## S100A11 (Protein S100-A11) in Sus scrofa

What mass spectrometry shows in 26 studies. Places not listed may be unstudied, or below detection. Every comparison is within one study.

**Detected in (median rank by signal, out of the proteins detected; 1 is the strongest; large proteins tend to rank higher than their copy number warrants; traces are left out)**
* pancreatic ductal organoids; #100 of 8300 (1 study)
* muscle satellite cells; #220 of 2700 (1 study)
* monocyte-derived macrophages; #61 of 170 (1 study)
* airway leukocytes; #280 of 2400 (1 study)
* monocyte-derived macrophages (Sus scrofa with Suid alphaherpesvirus 1); #92 of 200 (1 study)
* jejunum (Sus scrofa domesticus with Porcine epidemic diarrhea virus); #270 of 1300 (1 study)
* monocyte-derived macrophages (Sus scrofa with African swine fever virus); #140 of 270 (1 study)
* WSL cells; #490 of 3300 (2 studies, 160 to 830)
* longissimus dorsi muscle; #630 of 5100 (1 study)
* peripheral blood mononuclear cells; #490 of 2800 (1 study)
* lung; #620 of 4200 (2 studies, 540 to 700)
* lung lower lobe; #600 of 3200 (1 study)
* lung; #790 of 4600 (1 study)
* jejunum; #440 of 1300 (1 study)
* skeletal muscle; #560 of 2100 (1 study)
* pancreas; #1100 of 6900 (1 study)
* left atrium; #1100 of 5200 (1 study)
* right atrium; #1100 of 5200 (1 study)
* heart left ventricle; #930 of 3500 (1 study)
* vocal fold; #700 of 1600 (1 study)
* lung upper lobe; #1000 of 2900 (1 study)
* liver; #1400 of 5600 (1 study)
* small intestine submucosa; #700 of 1300 (1 study)
* breast; #950 of 2200 (1 study)
* skeletal muscle (thigh); #920 of 1700 (1 study)
* left ventricle; #1600 of 5000 (1 study)
* skeletal muscle (upper arm); #940 of 1600 (1 study)
* right ventricle; #1700 of 5000 (1 study)
* granulosa cells; #1800 of 4300 (1 study)
* anterior pituitary cells; #2500 of 6400 (1 study)
* artery; #1500 of 2100 (1 study)
* endometrium; #2400 of 5100 (1 study)
* kidney; #2000 of 3300 (1 study)

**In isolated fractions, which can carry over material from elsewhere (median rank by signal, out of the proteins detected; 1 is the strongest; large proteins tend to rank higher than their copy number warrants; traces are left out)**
* stomach, decellularized extracellular matrix; #99 of 660 (1 study)
* small intestine, decellularized extracellular matrix; #90 of 320 (1 study)

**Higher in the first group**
* 360 days vs 60 days of age, in backfat of Ningxiang barrow pigs: 1.4x (n=3)

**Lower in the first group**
* 6 months vs 0 months old, large-body Lijiang pigs, in longissimus dorsi muscle of large-body Lijiang pigs: 1.9x (n=3)
* African swine fever virus infection (24 h) vs mock infection, in monocyte-derived macrophages differentiated in culture from blood of domestic pigs: 1.9x (n=3)

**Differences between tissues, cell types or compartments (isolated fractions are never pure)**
* jejunum vs proximal colon, in gastrointestinal mucus of adult pig: 1.5x lower (n=3)
* right atrium vs right ventricle, in heart tissue biopsies of pigs: 2.2x higher (n=3)